PWP2 small subunit processome component (PWP2) in Gallus gallus

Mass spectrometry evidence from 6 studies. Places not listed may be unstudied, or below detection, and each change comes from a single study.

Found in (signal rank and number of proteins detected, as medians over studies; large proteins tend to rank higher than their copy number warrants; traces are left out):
* chondrogenic micromass culture: rank 800 of 5900 (1 study)
* liver: rank 1200 of 5300 (1 study)
* bursa of Fabricius (Gallus gallus with Reticuloendotheliosis virus): rank 1600 of 5600 (1 study)
* DT40 cells: rank 1800 of 4100 (1 study)
* midbrain: rank 2100 of 5800 (1 study)

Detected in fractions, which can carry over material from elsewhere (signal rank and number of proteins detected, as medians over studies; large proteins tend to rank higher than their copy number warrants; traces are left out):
* DT40 cells, chromatin: rank 910 of 4200 (1 study)

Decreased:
* day 6 vs day 1 of chondrogenic culture [chondrogenic micromass cultures from chicken embryonic limb bud chondroprogenitor cells]: 1.7-fold (n=3)

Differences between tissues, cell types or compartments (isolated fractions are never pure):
* migrasomes (collagen) vs cell body [Gallus gallus embryo cells]: 1.8-fold lower (n=3)